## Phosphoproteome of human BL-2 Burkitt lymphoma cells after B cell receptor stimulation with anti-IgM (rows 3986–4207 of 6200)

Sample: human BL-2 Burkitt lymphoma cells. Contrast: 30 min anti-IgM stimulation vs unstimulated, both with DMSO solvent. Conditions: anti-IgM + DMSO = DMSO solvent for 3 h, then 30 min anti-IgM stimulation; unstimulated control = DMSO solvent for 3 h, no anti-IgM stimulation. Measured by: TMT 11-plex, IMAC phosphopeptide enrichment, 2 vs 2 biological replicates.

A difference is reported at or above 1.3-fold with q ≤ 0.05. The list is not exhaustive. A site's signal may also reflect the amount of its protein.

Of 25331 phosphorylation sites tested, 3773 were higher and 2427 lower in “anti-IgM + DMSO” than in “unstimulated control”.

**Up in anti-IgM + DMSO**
ARHGEF18 S1312 (Rho guanine nucleotide exchange factor 18) [Q6ZSZ5]: 1.7x, 2/2 agree, q=0.001; TAOK1 S445 (Serine/threonine-protein kinase TAO1) [Q7L7X3]: 1.7x, 2/2 agree, q=0.002; CARMIL1 S1315 (F-actin-uncapping protein LRRC16A) [Q5VZK9]: 1.7x, 2/2 agree, q=0.0009; CIZ1 T567 (Cip1-interacting zinc finger protein) [Q9ULV3]: 1.7x, 2/2 agree, q=0.0009; RIPK2 S183 (Receptor-interacting serine/threonine-protein kinase 2) [O43353]: 1.7x, 2/2 agree, q=0.0009; EIF2A S524 (Eukaryotic translation initiation factor 2A) [Q9BY44]: 1.7x, 2/2 agree, q=0.01; HERC2 S1588 (E3 ubiquitin-protein ligase HERC2) [O95714]: 1.7x, 2/2 agree, q=0.003; ARHGEF18 S948 (Rho guanine nucleotide exchange factor 18) [Q6ZSZ5]: 1.7x, 2/2 agree, q=0.001; RAB30 S185 (Ras-related protein Rab-30) [Q15771]: 1.7x, 2/2 agree, q=0.01; PNN S694 (Pinin) [Q9H307]: 1.7x, 2/2 agree, q=0.003; RANBP2 T2504 (E3 SUMO-protein ligase RanBP2) [P49792]: 1.7x, 2/2 agree, q=0.0008; NUP93 T236 (Nuclear pore complex protein Nup93) [Q8N1F7]: 1.7x, 2/2 agree, q=0.02; ZC3H14 S475 (Zinc finger CCCH domain-containing protein 14) [Q6PJT7]: 1.7x, 2/2 agree, q=0.004; SRPRA S177 (Signal recognition particle receptor subunit alpha) [P08240]: 1.7x, 2/2 agree, q=0.003.
NFATC3 S240 (Nuclear factor of activated T-cells, cytoplasmic 3) [Q12968]: 1.7x, 2/2 agree, q=0.04; DAAM1 S88 (Disheveled-associated activator of morphogenesis 1) [Q9Y4D1]: 1.7x, 2/2 agree, q=0.005; ZNF318 T1269 (Zinc finger protein 318) [Q5VUA4]: 1.7x, 2/2 agree, q=0.01; GTF3C5 S200 (General transcription factor 3C polypeptide 5) [Q9Y5Q8]: 1.7x, 2/2 agree, q=0.01; SPIRE1 S719 (Protein spire homolog 1) [Q08AE8]: 1.7x, 2/2 agree, q=0.02; LPP T610 (Lipoma-preferred partner) [Q93052]: 1.7x, 2/2 agree, q=0.01; RASAL3 S857 (RAS protein activator like-3) [Q86YV0]: 1.7x, 2/2 agree, q=0.01; KNL1 T954 (Outer kinetochore KNL1 complex subunit KNL1) [Q8NG31]: 1.7x, 2/2 agree, q=0.005; CRTC2 S164 (CREB-regulated transcription coactivator 2) [Q53ET0]: 1.7x, 2/2 agree, q=0.04; SHARPIN S165 (Sharpin) [Q9H0F6]: 1.7x, 2/2 agree, q=0.0004; TNRC6B T1511 (Trinucleotide repeat-containing gene 6B protein) [Q9UPQ9]: 1.7x, 2/2 agree, q=0.01; DAPP1 S12 (Dual adapter for phosphotyrosine and 3-phosphotyrosine and 3-phosphoinositide) [Q9UN19]: 1.7x, 2/2 agree, q=0.008; AHI1 S1127 (Jouberin) [Q8N157]: 1.7x, 2/2 agree, q=0.01; PPIP5K2 T1183 (Inositol hexakisphosphate and diphosphoinositol-pentakisphosphate kinase 2) [O43314]: 1.7x, 2/2 agree, q=0.02.
ARHGAP5 S1202 (Rho GTPase-activating protein 5) [Q13017]: 1.7x, 2/2 agree, q=0.001; TBC1D10C T415 (Carabin) [Q8IV04]: 1.7x, 2/2 agree, q=0.03; CNST S436 (Consortin) [Q6PJW8]: 1.7x, 2/2 agree, q=0.001; SEPTIN1 S320 (Septin-1) [Q8WYJ6]: 1.7x, 2/2 agree, q=0.0007; WASHC2A S284 (WASH complex subunit 2A) [Q641Q2]: 1.7x, 2/2 agree, q=0.003; HECTD4 T2080 (Probable E3 ubiquitin-protein ligase HECTD4) [Q9Y4D8]: 1.7x, 2/2 agree, q=0.002; LAX1 Y294 (Lymphocyte transmembrane adapter 1) [Q8IWV1]: 1.7x, 2/2 agree, q=0.004; ANKRD12 S1573 (Ankyrin repeat domain-containing protein 12) [Q6UB98]: 1.7x, 2/2 agree, q=0.008; SPAG9 T276 (C-Jun-amino-terminal kinase-interacting protein 4) [O60271]: 1.7x, 2/2 agree, q=0.0009; TMEM237 S62 (Transmembrane protein 237) [Q96Q45]: 1.7x, 2/2 agree, q=0.007; THRAP3 S740 (Thyroid hormone receptor-associated protein 3) [Q9Y2W1]: 1.7x, 2/2 agree, q=0.01; MYO9B S1290 (Unconventional myosin-IXb) [Q13459]: 1.7x, 2/2 agree, q=0.002; AKAP11 S284 and/or S292 (A-kinase anchor protein 11) [Q9UKA4]: 1.7x, 2/2 agree, q=0.001; IRS2 S679 (Insulin receptor substrate 2) [Q9Y4H2]: 1.7x, 2/2 agree, q=0.005.
PHF2 S853 (Lysine-specific demethylase PHF2) [O75151]: 1.7x, 2/2 agree, q=0.004; GAB1 S419 (GRB2-associated-binding protein 1) [Q13480]: 1.7x, 2/2 agree, q=0.005; INPP5D T173 (Phosphatidylinositol 3,4,5-trisphosphate 5-phosphatase 1) [Q92835]: 1.7x, 2/2 agree, q=0.004; NFIA S268 (Nuclear factor 1 A-type) [Q12857]: 1.7x, 2/2 agree, q=0.03; PPP1R12A S910 (Protein phosphatase 1 regulatory subunit 12A) [O14974]: 1.7x, 2/2 agree, q=0.006; SH3KBP1 S410 (SH3 domain-containing kinase-binding protein 1) [Q96B97]: 1.7x, 2/2 agree, q=0.0005; EPB41L5 S521 (Band 4.1-like protein 5) [Q9HCM4]: 1.7x, 2/2 agree, q=0.003; USP8 S758 (Ubiquitin carboxyl-terminal hydrolase 8) [P40818]: 1.7x, 2/2 agree, q=0.009; RBM3 Y151 (RNA-binding protein 3) [P98179]: 1.7x, 2/2 agree, q=0.005; LRRC41 S326 (Leucine-rich repeat-containing protein 41) [Q15345]: 1.7x, 2/2 agree, q=0.0005; THAP7 S162 (THAP domain-containing protein 7) [Q9BT49]: 1.7x, 2/2 agree, q=0.03; LRRFIP1 Y597 (Leucine-rich repeat flightless-interacting protein 1) [Q32MZ4]: 1.7x, 2/2 agree, q=0.002; DNMBP S996 (Dynamin-binding protein) [Q6XZF7]: 1.7x, 2/2 agree, q=0.003; VPS13D S2079 (Intermembrane lipid transfer protein VPS13D) [Q5THJ4]: 1.7x, 2/2 agree, q=0.002.
PCNX3 S127 (Pecanex-like protein 3) [Q9H6A9]: 1.7x, 2/2 agree, q=0.02; ADD3 S461 (Gamma-adducin) [Q9UEY8]: 1.7x, 2/2 agree, q=0.003; ZC3H13 S1364 (Zinc finger CCCH domain-containing protein 13) [Q5T200]: 1.7x, 2/2 agree, q=0.004; CARMIL1 S1280 (F-actin-uncapping protein LRRC16A) [Q5VZK9]: 1.7x, 2/2 agree, q=0.002; SPRED2 S286 (Sprouty-related, EVH1 domain-containing protein 2) [Q7Z698]: 1.7x, 2/2 agree, q=0.02; YEATS2 Y15 (YEATS domain-containing protein 2) [Q9ULM3]: 1.7x, 2/2 agree, q=0.02; ARID1A S1919 (AT-rich interactive domain-containing protein 1A) [O14497]: 1.7x, 2/2 agree, q=0.02; PEX1 S1181 (Peroxisomal ATPase PEX1) [O43933]: 1.7x, 2/2 agree, q=0.007; SGTA S307 (Small glutamine-rich tetratricopeptide repeat-containing protein alpha) [O43765]: 1.7x, 2/2 agree, q=0.007; ZNF84 S126 (Zinc finger protein 84) [P51523]: 1.7x, 2/2 agree, q=0.02; CCT6A S246 (T-complex protein 1 subunit zeta) [P40227]: 1.7x, 2/2 agree, q=0.006; HNRNPH1 S21 (Heterogeneous nuclear ribonucleoprotein H) [P31943]: 1.7x, 2/2 agree, q=0.006; RGS14 T292 (Regulator of G-protein signaling 14) [O43566]: 1.7x, 2/2 agree, q=0.003; ABL1 T852 (Tyrosine-protein kinase ABL1) [P00519]: 1.7x, 2/2 agree, q=0.002.
ERBIN S569 (Erbin) [Q96RT1]: 1.7x, 2/2 agree, q=0.002; PRAG1 S206 (Inactive tyrosine-protein kinase PRAG1) [Q86YV5]: 1.7x, 2/2 agree, q=0.001; DHX15 Y13 (ATP-dependent RNA helicase DHX15) [O43143]: 1.7x, 2/2 agree, q=0.04; SHANK2 S1713 (SH3 and multiple ankyrin repeat domains protein 2) [Q9UPX8]: 1.7x, 2/2 agree, q=0.009; CHD4 T1542 (Chromodomain-helicase-DNA-binding protein 4) [Q14839]: 1.7x, 2/2 agree, q=0.002; TAF3 S199 (Transcription initiation factor TFIID subunit 3) [Q5VWG9]: 1.7x, 2/2 agree, q=0.006; WDR62 S819 (WD repeat-containing protein 62) [O43379]: 1.7x, 2/2 agree, q=0.003; SSX2IP S29 (Afadin- and alpha-actinin-binding protein) [Q9Y2D8]: 1.7x, 2/2 agree, q=0.007; HCLS1 Y198 (Hematopoietic lineage cell-specific protein) [P14317]: 1.7x, 2/2 agree, q=0.002; UBE2O S839 ((E3-independent) E2 ubiquitin-conjugating enzyme) [Q9C0C9]: 1.7x, 2/2 agree, q=0.0005; ATXN2L S111 (Ataxin-2-like protein) [Q8WWM7]: 1.7x, 2/2 agree, q=0.0006; PEX19 S35 (Peroxisomal biogenesis factor 19) [P40855]: 1.7x, 2/2 agree, q=0.001; MYL6B S18 (Myosin light chain 6B) [P14649]: 1.7x, 2/2 agree, q=0.01; ABL1 T692 (Tyrosine-protein kinase ABL1) [P00519]: 1.7x, 2/2 agree, q=0.02.
EIF4B S422 (Eukaryotic translation initiation factor 4B) [P23588]: 1.7x, 2/2 agree, q=0.04; PROSER2 S212 (Proline and serine-rich protein 2) [Q86WR7]: 1.7x, 2/2 agree, q=0.002; COBLL1 T915 (Cordon-bleu protein-like 1) [Q53SF7]: 1.7x, 2/2 agree, q=0.001; ELL3 S218 (RNA polymerase II elongation factor ELL3) [Q9HB65]: 1.7x, 2/2 agree, q=0.002; INPPL1 S1194 (Phosphatidylinositol 3,4,5-trisphosphate 5-phosphatase 2) [O15357]: 1.7x, 2/2 agree, q=0.003; DENND1A S520 (DENN domain-containing protein 1A) [Q8TEH3]: 1.7x, 2/2 agree, q=0.003; TNKS1BP1 S1138 (182 kDa tankyrase-1-binding protein) [Q9C0C2]: 1.7x, 2/2 agree, q=0.002; CDC42SE1 S74 (CDC42 small effector protein 1) [Q9NRR8]: 1.7x, 2/2 agree, q=0.02; RPS6KA1 T384 (Ribosomal protein S6 kinase alpha-1) [Q15418]: 1.7x, 2/2 agree, q=0.0006; CEP76 S83 (Centrosomal protein of 76 kDa) [Q8TAP6]: 1.7x, 2/2 agree, q=0.001; TMEM100 S121 (Transmembrane protein 100) [Q9NV29]: 1.7x, 2/2 agree, q=0.01; FDPS S147 (Farnesyl pyrophosphate synthase) [P14324]: 1.7x, 2/2 agree, q=0.02; EPRS1 S954 (Bifunctional glutamate/proline--tRNA ligase) [P07814]: 1.7x, 2/2 agree, q=0.002; PUM1 T1150 (Pumilio homolog 1) [Q14671]: 1.7x, 2/2 agree, q=0.009.
UFD1 S245 (Ubiquitin recognition factor in ER-associated degradation protein 1) [Q92890]: 1.7x, 2/2 agree, q=0.004; C19orf53 S71 (Leydig cell tumor 10 kDa protein homolog) [Q9UNZ5]: 1.7x, 2/2 agree, q=0.01; SASH3 S10 (SAM and SH3 domain-containing protein 3) [O75995]: 1.7x, 2/2 agree, q=0.004; HECTD1 S357 (E3 ubiquitin-protein ligase HECTD1) [Q9ULT8]: 1.7x, 2/2 agree, q=0.002; PLEKHO1 S239 (Pleckstrin homology domain-containing family O member 1) [Q53GL0]: 1.7x, 2/2 agree, q=0.005; PEG10 T572 (Retrotransposon-derived protein PEG10) [Q86TG7]: 1.7x, 2/2 agree, q=0.007; GCOM2 S179 (Putative GRINL1B complex locus protein 2) [Q9BZD3]: 1.7x, 2/2 agree, q=0.005; ZC3H13 S1010 (Zinc finger CCCH domain-containing protein 13) [Q5T200]: 1.7x, 2/2 agree, q=0.0004; MRTFB S211 (Myocardin-related transcription factor B) [Q9ULH7]: 1.7x, 2/2 agree, q=0.005; CENPF S3054 (Centromere protein F) [P49454]: 1.7x, 2/2 agree, q=0.0008; ANKLE2 S807 (Ankyrin repeat and LEM domain-containing protein 2) [Q86XL3]: 1.7x, 2/2 agree, q=0.001; TACC3 S39 (Transforming acidic coiled-coil-containing protein 3) [Q9Y6A5]: 1.7x, 2/2 agree, q=0.002; PRDM2 S421 (PR domain zinc finger protein 2) [Q13029]: 1.7x, 2/2 agree, q=0.02.

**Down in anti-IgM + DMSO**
ZNF217 S848 (Zinc finger protein 217) [O75362]: 1.4x, 2/2 agree, q=0.01; ZNF281 T888 (Zinc finger protein 281) [Q9Y2X9]: 1.4x, 2/2 agree, q=0.01; NCOR1 T2396 (Nuclear receptor corepressor 1) [O75376]: 1.4x, 2/2 agree, q=0.03; DLGAP5 S662 (Disks large-associated protein 5) [Q15398]: 1.4x, 2/2 agree, q=0.006; APPL1 S401 (DCC-interacting protein 13-alpha) [Q9UKG1]: 1.4x, 2/2 agree, q=0.02; EXOC7 S250 (Exocyst complex component 7) [Q9UPT5]: 1.4x, 2/2 agree, q=0.003; DYRK3 Y369 (Dual specificity tyrosine-phosphorylation-regulated kinase 3) [O43781]: 1.4x, 2/2 agree, q=0.02; MSL3 S396 (MSL complex subunit 3) [Q8N5Y2]: 1.4x, 2/2 agree, q=0.03; RANBP3 T363 (Ran-binding protein 3) [Q9H6Z4]: 1.4x, 2/2 agree, q=0.005; PTPN12 S449 (Tyrosine-protein phosphatase non-receptor type 12) [Q05209]: 1.4x, 2/2 agree, q=0.02; NSD3 S498 (Histone-lysine N-methyltransferase NSD3) [Q9BZ95]: 1.4x, 2/2 agree, q=0.02; FNBP1 S301 (Formin-binding protein 1) [Q96RU3]: 1.4x, 2/2 agree, q=0.01; CEP192 S612 (Centrosomal protein of 192 kDa) [Q8TEP8]: 1.4x, 2/2 agree, q=0.01; CHD4 S1531 (Chromodomain-helicase-DNA-binding protein 4) [Q14839]: 1.4x, 2/2 agree, q=0.006; UTP14A S77 (U3 small nucleolar RNA-associated protein 14 homolog A) [Q9BVJ6]: 1.4x, 2/2 agree, q=0.01; CYTIP S66 (Cytohesin-interacting protein) [O60759]: 1.4x, 2/2 agree, q=0.004; GATAD2A S340 (Transcriptional repressor p66-alpha) [Q86YP4]: 1.4x, 2/2 agree, q=0.02; FOXO1 S329 (Forkhead box protein O1) [Q12778]: 1.4x, 2/2 agree, q=0.004; PPHLN1 S213 (Periphilin-1) [Q8NEY8]: 1.4x, 2/2 agree, q=0.02.
AP3D1 S685 (AP-3 complex subunit delta-1) [O14617]: 1.4x, 2/2 agree, q=0.04; PARP2 S33 (Poly [ADP-ribose] polymerase 2) [Q9UGN5]: 1.4x, 2/2 agree, q=0.007; MED1 S1433 (Mediator of RNA polymerase II transcription subunit 1) [Q15648]: 1.4x, 2/2 agree, q=0.01; PARG S291 (Poly(ADP-ribose) glycohydrolase) [Q86W56]: 1.4x, 2/2 agree, q=0.002; NUP153 S1461 (Nuclear pore complex protein Nup153) [P49790]: 1.4x, 2/2 agree, q=0.008; HMBOX1 S148 (Homeobox-containing protein 1) [Q6NT76]: 1.4x, 2/2 agree, q=0.02; POU2F1 T276 (POU domain, class 2, transcription factor 1) [P14859]: 1.4x, 2/2 agree, q=0.04; BCL6 S359 (B-cell lymphoma 6 protein) [P41182]: 1.4x, 2/2 agree, q=0.02; USP47 S1025 (Ubiquitin carboxyl-terminal hydrolase 47) [Q96K76]: 1.4x, 2/2 agree, q=0.004; CLGN S581 (Calmegin) [O14967]: 1.4x, 2/2 agree, q=0.04; INCENP T478 (Inner centromere protein) [Q9NQS7]: 1.4x, 2/2 agree, q=0.04; FLNA S2327 (Filamin-A) [P21333]: 1.4x, 2/2 agree, q=0.02; UTP11 T90 (Probable U3 small nucleolar RNA-associated protein 11) [Q9Y3A2]: 1.4x, 2/2 agree, q=0.02; RSRC2 S30 (Arginine/serine-rich coiled-coil protein 2) [Q7L4I2]: 1.4x, 2/2 agree, q=0.04; RNF214 S154 (RING finger protein 214) [Q8ND24]: 1.4x, 2/2 agree, q=0.02; GON4L S2097 and/or T2106 (GON-4-like protein) [Q3T8J9]: 1.4x, 2/2 agree, q=0.04; CDCA3 T99 (Cell division cycle-associated protein 3) [Q99618]: 1.4x, 2/2 agree, q=0.03; THRAP3 S320 (Thyroid hormone receptor-associated protein 3) [Q9Y2W1]: 1.4x, 2/2 agree, q=0.006; PARP1 S519 (Poly [ADP-ribose] polymerase 1) [P09874]: 1.4x, 2/2 agree, q=0.05.
USP36 S561 (Ubiquitin carboxyl-terminal hydrolase 36) [Q9P275]: 1.4x, 2/2 agree, q=0.04; DHX38 S1194 (Pre-mRNA-splicing factor ATP-dependent RNA helicase PRP16) [Q92620]: 1.4x, 2/2 agree, q=0.02; EDC4 S914 (Enhancer of mRNA-decapping protein 4) [Q6P2E9]: 1.4x, 2/2 agree, q=0.004; MYO18A S132 (Unconventional myosin-XVIIIa) [Q92614-4]: 1.4x, 2/2 agree, q=0.03; ZKSCAN8 S12 (Zinc finger protein with KRAB and SCAN domains 8) [Q15776]: 1.4x, 2/2 agree, q=0.01; PPP1R18 S133 (Phostensin) [Q6NYC8]: 1.4x, 2/2 agree, q=0.005; FOXK2 S428 (Forkhead box protein K2) [Q01167]: 1.4x, 2/2 agree, q=0.01; MAP7D3 S461 (MAP7 domain-containing protein 3) [Q8IWC1]: 1.4x, 2/2 agree, q=0.004; KMT2D S3130 (Histone-lysine N-methyltransferase 2D) [O14686]: 1.4x, 2/2 agree, q=0.02; RUNX1 T14 (Runt-related transcription factor 1) [Q01196]: 1.4x, 2/2 agree, q=0.004; MDC1 S995 (Mediator of DNA damage checkpoint protein 1) [Q14676]: 1.4x, 2/2 agree, q=0.01; UCK2 T246 (Uridine-cytidine kinase 2) [Q9BZX2]: 1.4x, 2/2 agree, q=0.01; DSN1 S109 (Kinetochore-associated protein DSN1 homolog) [Q9H410]: 1.4x, 2/2 agree, q=0.04; NUP153 S319 (Nuclear pore complex protein Nup153) [P49790]: 1.4x, 2/2 agree, q=0.008; IRF2BP1 S453 (Interferon regulatory factor 2-binding protein 1) [Q8IU81]: 1.4x, 2/2 agree, q=0.04; PKMYT1 S141 (Membrane-associated tyrosine- and threonine-specific cdc2-inhibitory kinase) [Q99640]: 1.4x, 2/2 agree, q=0.03; CKAP4 S26 (Cytoskeleton-associated protein 4) [Q07065]: 1.4x, 2/2 agree, q=0.02; CDCA3 S94 (Cell division cycle-associated protein 3) [Q99618]: 1.4x, 2/2 agree, q=0.04; CIC T1492 (Protein capicua homolog) [Q96RK0]: 1.4x, 2/2 agree, q=0.02.
MARCKS S167 (Myristoylated alanine-rich C-kinase substrate) [P29966]: 1.4x, 2/2 agree, q=0.002; ARHGAP15 S212 (Rho GTPase-activating protein 15) [Q53QZ3]: 1.4x, 2/2 agree, q=0.006; MRNIP S193 (MRN complex-interacting protein) [Q6NTE8]: 1.4x, 2/2 agree, q=0.02; TCOF1 S1050 (Treacle protein) [Q13428]: 1.4x, 2/2 agree, q=0.02; EIF2AK3 S1094 (Eukaryotic translation initiation factor 2-alpha kinase 3) [Q9NZJ5]: 1.4x, 2/2 agree, q=0.04; ZNF777 S623 (Zinc finger protein 777) [Q9ULD5]: 1.4x, 2/2 agree, q=0.009; DNMT1 T253 (DNA (cytosine-5)-methyltransferase 1) [P26358]: 1.4x, 2/2 agree, q=0.03; PWWP2A S525 (PWWP domain-containing protein 2A) [Q96N64]: 1.4x, 2/2 agree, q=0.03; ETFB T194 (Electron transfer flavoprotein subunit beta) [P38117]: 1.4x, 2/2 agree, q=0.02; DHX9 S125 (ATP-dependent RNA helicase A) [Q08211]: 1.4x, 2/2 agree, q=0.005; HIVEP3 S2067 (Transcription factor HIVEP3) [Q5T1R4]: 1.4x, 2/2 agree, q=0.04; ATXN7 S840 (Ataxin-7) [O15265]: 1.4x, 2/2 agree, q=0.01; AKAP13 S1932 (A-kinase anchor protein 13) [Q12802]: 1.4x, 2/2 agree, q=0.008; ATXN1L T330 (Ataxin-1-like) [P0C7T5]: 1.4x, 2/2 agree, q=0.006; SRSF10 T92 (Serine/arginine-rich splicing factor 10) [O75494]: 1.4x, 2/2 agree, q=0.02; FRYL S1539 (Protein furry homolog-like) [O94915]: 1.4x, 2/2 agree, q=0.009; SNX2 S277 (Sorting nexin-2) [O60749]: 1.4x, 2/2 agree, q=0.04; BCL9 T115 (B-cell CLL/lymphoma 9 protein) [O00512]: 1.4x, 2/2 agree, q=0.003; RABGAP1L S490 (Rab GTPase-activating protein 1-like) [Q5R372]: 1.4x, 2/2 agree, q=0.03.
PCDHGC3 S780 (Protocadherin gamma-C3) [Q9UN70]: 1.4x, 2/2 agree, q=0.03; BCL9 T315 (B-cell CLL/lymphoma 9 protein) [O00512]: 1.4x, 2/2 agree, q=0.004; HSPA4L S517 (Heat shock 70 kDa protein 4L) [O95757]: 1.4x, 2/2 agree, q=0.04; SYNRG S936 (Synergin gamma) [Q9UMZ2]: 1.4x, 2/2 agree, q=0.005; XPC S515 (DNA repair protein complementing XP-C cells) [Q01831]: 1.4x, 2/2 agree, q=0.05; ZNF638 S605 (Zinc finger protein 638) [Q14966]: 1.4x, 2/2 agree, q=0.01; TMOD3 S25 (Tropomodulin-3) [Q9NYL9]: 1.4x, 2/2 agree, q=0.003; RFX7 S454 (DNA-binding protein RFX7) [Q2KHR2]: 1.4x, 2/2 agree, q=0.01; NFXL1 S50 (NF-X1-type zinc finger protein NFXL1) [Q6ZNB6]: 1.4x, 2/2 agree, q=0.04; CABIN1 T2154 (Calcineurin-binding protein cabin-1) [Q9Y6J0]: 1.4x, 2/2 agree, q=0.01; LMCD1 S16 (LIM and cysteine-rich domains protein 1) [Q9NZU5]: 1.4x, 2/2 agree, q=0.01; CHAMP1 S223 (Chromosome alignment-maintaining phosphoprotein 1) [Q96JM3]: 1.4x, 2/2 agree, q=0.04; DNMBP S659 (Dynamin-binding protein) [Q6XZF7]: 1.4x, 2/2 agree, q=0.01; RBL1 S975 (Retinoblastoma-like protein 1) [P28749]: 1.4x, 2/2 agree, q=0.03; WNK1 S167 (Serine/threonine-protein kinase WNK1) [Q9H4A3]: 1.4x, 2/2 agree, q=0.02; KMT2C S1987 (Histone-lysine N-methyltransferase 2C) [Q8NEZ4]: 1.4x, 2/2 agree, q=0.01; ESPL1 S1545 (Separin) [Q14674]: 1.4x, 2/2 agree, q=0.01; NCAPH S15 (Condensin complex subunit 2) [Q15003]: 1.4x, 2/2 agree, q=0.04; ZKSCAN1 S13 (Zinc finger protein with KRAB and SCAN domains 1) [P17029]: 1.4x, 2/2 agree, q=0.006.
EZH2 T416 (Histone-lysine N-methyltransferase EZH2) [Q15910]: 1.4x, 2/2 agree, q=0.02; SETD1A T1167 (Histone-lysine N-methyltransferase SETD1A) [O15047]: 1.4x, 2/2 agree, q=0.02; BCLAF1 S472 (Bcl-2-associated transcription factor 1) [Q9NYF8]: 1.4x, 2/2 agree, q=0.02; AUTS2 S941 (Autism susceptibility gene 2 protein) [Q8WXX7]: 1.4x, 2/2 agree, q=0.03; ARHGAP19 S438 (Rho GTPase-activating protein 19) [Q14CB8]: 1.4x, 2/2 agree, q=0.04; ZNF518A S388 (Zinc finger protein 518A) [Q6AHZ1]: 1.4x, 2/2 agree, q=0.05; OTUD3 S326 (OTU domain-containing protein 3) [Q5T2D3]: 1.4x, 2/2 agree, q=0.03; CCAR2 S124 (Cell cycle and apoptosis regulator protein 2) [Q8N163]: 1.4x, 2/2 agree, q=0.01; FCGR2B T267 (Low affinity immunoglobulin gamma Fc region receptor II-b) [P31994]: 1.4x, 2/2 agree, q=0.04; MAP4K4 T828 (Mitogen-activated protein kinase kinase kinase kinase 4) [O95819]: 1.4x, 2/2 agree, q=0.007; FTSJ3 S599 (pre-rRNA 2'-O-ribose RNA methyltransferase FTSJ3) [Q8IY81]: 1.4x, 2/2 agree, q=0.03; MBD1 S391 (Methyl-CpG-binding domain protein 1) [Q9UIS9]: 1.4x, 2/2 agree, q=0.02; CHAMP1 S87 (Chromosome alignment-maintaining phosphoprotein 1) [Q96JM3]: 1.4x, 2/2 agree, q=0.02; EP400 S2656 (E1A-binding protein p400) [Q96L91]: 1.4x, 2/2 agree, q=0.01; TET2 T1122 (Methylcytosine dioxygenase TET2) [Q6N021]: 1.4x, 2/2 agree, q=0.02; CDCA7L S162 (Cell division cycle-associated 7-like protein) [Q96GN5]: 1.4x, 2/2 agree, q=0.02.